mscL – Large-conductance mechanosensitive channel in Enterococcus faecalis

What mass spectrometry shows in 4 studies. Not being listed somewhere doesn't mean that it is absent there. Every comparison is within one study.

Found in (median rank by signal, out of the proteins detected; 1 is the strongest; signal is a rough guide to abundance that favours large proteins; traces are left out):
- cultured cells; #410 of 1700 (2 studies, 300 to 530)

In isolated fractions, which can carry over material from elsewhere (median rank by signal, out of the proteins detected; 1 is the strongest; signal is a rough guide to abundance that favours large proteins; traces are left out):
- cultured cells, soluble fraction; #140 of 1500 (1 study)

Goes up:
- 6 h vs 1 h after dilution into fresh BHI — Enterococcus faecalis OG1RF cultures in BHI broth — 1.3x (n=3)